Title: Sus scrofa Matrix Gla protein (MGP)

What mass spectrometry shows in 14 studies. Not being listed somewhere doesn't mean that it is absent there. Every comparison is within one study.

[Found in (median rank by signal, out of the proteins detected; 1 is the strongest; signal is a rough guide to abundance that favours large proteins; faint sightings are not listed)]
  articular cartilage | #99 of 520 (1 study)
  cerebrospinal fluid | #240 of 740 (1 study)
  artery | #530 of 2100 (1 study)
  lung lower lobe | #700 of 3200 (1 study)
  blood plasma | #610 of 1000 (1 study)
  lung | #1500 of 4600 (1 study)
  vocal fold | #1000 of 1600 (1 study)
  lung upper lobe | #1600 of 2900 (1 study)
  longissimus dorsi muscle | #2800 of 5100 (1 study)
  liver | #3200 of 5600 (1 study)
  left atrium | #3300 of 5200 (1 study)
  lung | #3600 of 6100 (1 study)
  right atrium | #3400 of 5200 (1 study)
  pancreas | #4000 of 6000 (1 study)

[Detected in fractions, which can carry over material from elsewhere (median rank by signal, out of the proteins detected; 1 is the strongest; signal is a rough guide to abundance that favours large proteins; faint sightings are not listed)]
  milk, extracellular vesicles | #51 of 280 (1 study)

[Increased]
  Duchenne muscular dystrophy model (DMD exon 52 deletion) vs wild type — skeletal muscle (tibialis cranialis) of 3.5-month-old pigs — 2.3× (n=3)

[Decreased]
  6 months vs 0 months old, small-body Lijiang pigs — longissimus dorsi muscle of small-body Lijiang pigs — quantified only in small 0 mo (n=3)